Arabidopsis thaliana APC2, Anaphase-promoting complex subunit 2 [Q8H1U5]

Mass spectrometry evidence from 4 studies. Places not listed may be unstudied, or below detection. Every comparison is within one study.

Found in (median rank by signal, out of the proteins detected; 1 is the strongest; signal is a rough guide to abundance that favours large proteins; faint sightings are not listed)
- root | rank 3500 of 7100 (2 studies, 2500 to 4500)
- seedling | rank 3200 of 5800 (1 study)
- whole plant | rank 6800 of 10000 (1 study)